# TOP3B, DNA topoisomerase in Gallus gallus

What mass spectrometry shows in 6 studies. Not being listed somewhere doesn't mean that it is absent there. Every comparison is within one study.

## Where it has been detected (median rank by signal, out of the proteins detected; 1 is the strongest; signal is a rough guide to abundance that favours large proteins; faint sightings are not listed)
- chondrogenic micromass culture | no. 1800 of 5900 (1 study)
- bursa of Fabricius (Gallus gallus with Reticuloendotheliosis virus) | no. 1900 of 5600 (1 study)
- DT40 cells | no. 2100 of 5100 (2 studies, 1900 to 2300)
- liver | no. 2400 of 5300 (1 study)
- brain | no. 3200 of 6300 (1 study)